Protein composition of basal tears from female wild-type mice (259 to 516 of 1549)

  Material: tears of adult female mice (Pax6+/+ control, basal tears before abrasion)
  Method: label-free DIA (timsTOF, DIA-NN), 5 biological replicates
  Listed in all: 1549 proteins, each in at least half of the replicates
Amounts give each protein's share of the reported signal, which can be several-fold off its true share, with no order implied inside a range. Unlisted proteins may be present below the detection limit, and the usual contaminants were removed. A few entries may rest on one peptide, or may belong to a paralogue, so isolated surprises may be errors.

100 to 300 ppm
gene,description
Acadm,"Medium-chain specific acyl-CoA dehydrogenase, mitochondrial"
Acly,ATP-citrate synthase
Actr2,Actin-related protein 2
Actr3,Actin-related protein 3
Ahcy,Adenosylhomocysteinase
Aldh1a1,Aldehyde dehydrogenase 1A1
Anp32a,Acidic leucine-rich nuclear phosphoprotein 32 family member A
Anxa4,Annexin A4
Arpc5,Actin-related protein 2/3 complex subunit 5
Atp5f1b,"ATP synthase F(1) complex catalytic subunit beta, mitochondrial"
Atp6ap2,Renin receptor
Atp6v1e1,V-type proton ATPase subunit E 1
Atrip,ATR-interacting protein
B4galt1,"Beta-1,4-galactosyltransferase 1"
Cab39,Calcium-binding protein 39
Capn1,Calpain-1 catalytic subunit
Capza1,F-actin-capping protein subunit alpha-1
Capza2,F-actin-capping protein subunit alpha-2
Cct2,T-complex protein 1 subunit beta
Cct8,T-complex protein 1 subunit theta
Cdh1,Cadherin-1
Chid1,Chitinase domain-containing protein 1
Cilk1,Serine/threonine-protein kinase ICK
Clic3,Chloride intracellular channel protein 3
Col7a1,Collagen alpha-1(VII) chain
Coro1b,Coronin-1B
Cotl1,Coactosin-like protein
Cpne3,Copine-3
Cstb,Cystatin-B
Ctnna1,Catenin alpha-1
Ctsc,Dipeptidyl peptidase 1
Cttn,Src substrate cortactin
Dag1,Dystroglycan 1
Dbi,Acyl-CoA-binding protein
Eef1b,Elongation factor 1-beta
Eef1d,Elongation factor 1-delta
Eif5a,Eukaryotic translation initiation factor 5A-1
Enpp3,Ectonucleotide pyrophosphatase/phosphodiesterase family member 3
Eps8l1,Epidermal growth factor receptor kinase substrate 8-like protein 1
Fasn,Fatty acid synthase
Fastk,Fas-activated serine/threonine kinase
Fgfbp1,Fibroblast growth factor-binding protein 1
Fkbp2,Peptidyl-prolyl cis-trans isomerase FKBP2
Galnt7,N-acetylgalactosaminyltransferase 7
Gba1,Lysosomal acid glucosylceramidase
Gfpt1,Glutamine--fructose-6-phosphate aminotransferase [isomerizing] 1
Gk,Glycerol kinase
Gltp,Glycolipid transfer protein
Gnptg,N-acetylglucosamine-1-phosphotransferase subunit gamma
Gpd1l,Glycerol-3-phosphate dehydrogenase 1-like protein
Gpx1,Glutathione peroxidase 1
Gsn,Gelsolin
Gstp1,Glutathione S-transferase P 1
H1-4,Histone H1.4
Has1,Hyaluronan synthase 1
Hsp90aa1,Heat shock protein HSP 90-alpha
Hsp90b1,Endoplasmin
Igkv12-41,Immunoglobulin kappa chain variable 12-41
Iqgap1,Ras GTPase-activating-like protein IQGAP1
Itih2,Inter-alpha-trypsin inhibitor heavy chain H2
Kdm5d,Lysine-specific demethylase 5D
Ldhb,L-lactate dehydrogenase B chain
Mapk1,Mitogen-activated protein kinase 1
Mucl2,Mucin-like protein 2
Mvp,Major vault protein
Mydgf,Myeloid-derived growth factor
Myh7b,Myosin-7B
Naprt,Nicotinate phosphoribosyltransferase
Nlrp12,"NACHT, LRR and PYD domains-containing protein 12"
Nme1,Nucleoside diphosphate kinase A
Nod2,Nucleotide-binding oligomerization domain-containing protein 2
Npepps,Puromycin-sensitive aminopeptidase
Ostf1,Osteoclast-stimulating factor 1
Otub1,Ubiquitin thioesterase OTUB1
Pafah1b2,Platelet-activating factor acetylhydrolase IB subunit alpha2
Pard3b,Partitioning defective 3 homolog B
Pdcd6ip,Programmed cell death 6-interacting protein
Pdlim1,PDZ and LIM domain protein 1
Pdlim5,PDZ and LIM domain protein 5
Pgam1,Phosphoglycerate mutase 1
Pglyrp1,Peptidoglycan recognition protein 1
Pkp1,Plakophilin-1
Plec,Plectin
Plekhs1,Pleckstrin homology domain-containing family S member 1
Ppt1,Palmitoyl-protein thioesterase 1
Prss27,Serine protease 27
Psma4,Proteasome subunit alpha type-4
Psma6,Proteasome subunit alpha type-6
Psma7,Proteasome subunit alpha type-7
Psmb2,Proteasome subunit beta type-2
Psmb6,Proteasome subunit beta type-6
Rab37,Ras-related protein Rab-37
Rab5c,Ras-related protein Rab-5C
Rab7a,Ras-related protein Rab-7a
Rap1b,Ras-related protein Rap-1b
Rnase2b,Ribonuclease 2B
Rnpep,Aminopeptidase B
Rpl18,Large ribosomal subunit protein eL18
Rpl23a,Large ribosomal subunit protein uL23
Rpl4,Large ribosomal subunit protein uL4
Rpl6,Large ribosomal subunit protein eL6
Rpl7,Large ribosomal subunit protein uL30
Rplp2,Large ribosomal subunit protein P2
Rps13,Small ribosomal subunit protein uS15
Rps15a,Small ribosomal subunit protein uS8
Rps16,Small ribosomal subunit protein uS9
Rps18,Small ribosomal subunit protein uS13
Rps25,Small ribosomal subunit protein eS25
Rps3,Small ribosomal subunit protein uS3
Rps4x,Small ribosomal subunit protein eS4
Rps8,Small ribosomal subunit protein eS8
Rps9,Small ribosomal subunit protein uS4
Rpsa,Small ribosomal subunit protein uS2
Scin,Scinderin
Slc25a11,Mitochondrial 2-oxoglutarate/malate carrier protein
Snrpg,Small nuclear ribonucleoprotein G
Sri,Sorcin
Tacstd2,Tumor-associated calcium signal transducer 2
Tcp1,T-complex protein 1 subunit alpha
Tor1b,Torsin-1B
Tpd52,Tumor protein D52
Tpm3,Tropomyosin alpha-3 chain
Ttr,Transthyretin
Ube2d3,Ubiquitin-conjugating enzyme E2 D3
Ube2n,Ubiquitin-conjugating enzyme E2 N
Vdac1,Non-selective voltage-gated ion channel VDAC1
Xdh,Xanthine dehydrogenase/oxidase
Ywhag,14-3-3 protein gamma

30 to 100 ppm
gene,protein name
Abracl,Costars family protein ABRACL
Acp1,Low molecular weight phosphotyrosine protein phosphatase
Akr1a1,Aldo-keto reductase family 1 member A1
Alad,Delta-aminolevulinic acid dehydratase
Anxa11,Annexin A11
Arhgdib,Rho GDP-dissociation inhibitor 2
Asah1,Acid ceramidase
Atox1,Copper transport protein ATOX1
Atp2a2,Sarcoplasmic/endoplasmic reticulum calcium ATPase 2
Atp6v1a,V-type proton ATPase catalytic subunit A
B2m,Beta-2-microglobulin
Bglap3,Osteocalcin-related protein
Blmh,Bleomycin hydrolase
Bzw1,eIF5-mimic protein 2
Calm1/Calm2/Calm3,Calmodulin-1
Calm4,Calmodulin-4
Capn2,Calpain-2 catalytic subunit
Casp1,Caspase-1
Cbr1,Carbonyl reductase [NADPH] 1
Cct4,T-complex protein 1 subunit delta
Cct6a,T-complex protein 1 subunit zeta
Ceacam10,Cell adhesion molecule CEACAM10
Cfl1,Cofilin-1
Ckap4,Cytoskeleton-associated protein 4
Ckm,Creatine kinase M-type
Cndp2,Cytosolic non-specific dipeptidase
Copa,Coatomer subunit alpha
Coro1c,Coronin-1C
Cox4i1,"Cytochrome c oxidase subunit 4 isoform 1, mitochondrial"
Cryab,Alpha-crystallin B chain
Cs,"Citrate synthase, mitochondrial"
Ctsa,Lysosomal protective protein
Cyb5a,Cytochrome b5
Cyfip1,Cytoplasmic FMR1-interacting protein 1
Dbnl,Drebrin-like protein
Diaph1,Protein diaphanous homolog 1
Dpp3,Dipeptidyl peptidase 3
Dsc2,Desmocollin-2
Dynll1,"Dynein light chain 1, cytoplasmic"
Efhd2,EF-hand domain-containing protein D2
Ehd1,EH domain-containing protein 1
Eif6,Eukaryotic translation initiation factor 6
Eno3,Beta-enolase
Epb41l1,Band 4.1-like protein 1
Erp44,Endoplasmic reticulum resident protein 44
Fdps,Farnesyl pyrophosphate synthase
Glo1,Lactoylglutathione lyase
Glod4,Glyoxalase domain-containing protein 4
Gmds,"GDP-mannose 4,6 dehydratase"
Gnai2,Guanine nucleotide-binding protein G(i) subunit alpha-2
Hbb-b1,Hemoglobin subunit beta-1
Hint1,Adenosine 5'-monophosphoramidase HINT1
Hnrnpa2b1,Heterogeneous nuclear ribonucleoproteins A2/B1
Hnrnpa3,Heterogeneous nuclear ribonucleoprotein A3
Hsd17b12,Very-long-chain 3-oxoacyl-CoA reductase
Hyal1,Hyaluronidase-1
Ifi30,Gamma-interferon-inducible lysosomal thiol reductase
Ighv1-62-3/Ighv1-72,Ig heavy chain V region 1-62-3
Igkv7-33,Ig kappa chain V-I region S107A
Kctd12,BTB/POZ domain-containing protein KCTD12
Kif21b,Kinesin-like protein KIF21B
Lancl1,Glutathione S-transferase LANCL1
Lasp1,LIM and SH3 domain protein 1
Lgals7,Galectin-7
Lmna,Prelamin-A/C
Map4,Microtubule-associated protein 4
Mapkapk2,MAP kinase-activated protein kinase 2
Mia,Melanoma-derived growth regulatory protein
Nans,N-acetylneuraminate-9-phosphate synthase
Nherf1,Na(+)/H(+) exchange regulatory cofactor NHE-RF1
Npc2,NPC intracellular cholesterol transporter 2
P18524,Ig heavy chain V region RF
P18527,Ig heavy chain V region 914
Pafah1b3,Platelet-activating factor acetylhydrolase IB subunit alpha1
Pcbp2,Poly(rC)-binding protein 2
Pgls,6-phosphogluconolactonase
Pmm2,Phosphomannomutase 2
Podn,Podocan
Ppa1,Inorganic pyrophosphatase
Ppp1cb,Serine/threonine-protein phosphatase PP1-beta catalytic subunit
Ppp2ca,Serine/threonine-protein phosphatase 2A catalytic subunit alpha isoform
Ppp2r1a,Serine/threonine-protein phosphatase 2A 65 kDa regulatory subunit A alpha isoform
Psma1,Proteasome subunit alpha type-1
Psma3,Proteasome subunit alpha type-3
Psma5,Proteasome subunit alpha type-5
Psmb7,Proteasome subunit beta type-7
Psmd13,26S proteasome non-ATPase regulatory subunit 13
Ptges3,Prostaglandin E synthase 3
Qars1,Glutamine--tRNA ligase
Rab14,Ras-related protein Rab-14
Rab25,Ras-related protein Rab-25
Rab2a,Ras-related protein Rab-2A
Rack1,Small ribosomal subunit protein RACK1
Rbp1,Retinol-binding protein 1
Rnaset2a/Rnaset2b,Ribonuclease T2-A
Rpl12,Large ribosomal subunit protein uL11
Rpl13,Large ribosomal subunit protein eL13
Rpl13a,Large ribosomal subunit protein uL13
Rpl22,Large ribosomal subunit protein eL22
Rpl24,Large ribosomal subunit protein eL24
Rpl27,Large ribosomal subunit protein eL27
Rpl27a,Large ribosomal subunit protein uL15
Rpl35,Large ribosomal subunit protein uL29
Rpl8,Large ribosomal subunit protein uL2
Rplp0,Large ribosomal subunit protein uL10
Rplp1,Large ribosomal subunit protein P1
Rps10,Small ribosomal subunit protein eS10
Rps11,Small ribosomal subunit protein uS17
Rps12,Small ribosomal subunit protein eS12
Rps14,Small ribosomal subunit protein uS11
Rps19,Small ribosomal subunit protein eS19
Rps2,Small ribosomal subunit protein uS5
Rps28,Small ribosomal subunit protein eS28
Rps6,Small ribosomal subunit protein eS6
Slc25a3,Solute carrier family 25 member 3
Slc3a2,Amino acid transporter heavy chain SLC3A2
Slc6a14,Sodium- and chloride-dependent neutral and basic amino acid transporter B(0+)
Spag9,C-Jun-amino-terminal kinase-interacting protein 4
Sptan1,"Spectrin alpha chain, non-erythrocytic 1"
St13,Hsc70-interacting protein
Sub1,Activated RNA polymerase II transcriptional coactivator p15
Tor2a,Torsin-2A
Tpp2,Tripeptidyl-peptidase 2
Txndc5,Thioredoxin domain-containing protein 5
Ube2v1,Ubiquitin-conjugating enzyme E2 variant 1
Upk3bl1,Uroplakin-3b-like protein 1
Vcl,Vinculin
Vdac2,Non-selective voltage-gated ion channel VDAC2
Vps35,Vacuolar protein sorting-associated protein 35
Znf185,Zinc finger protein 185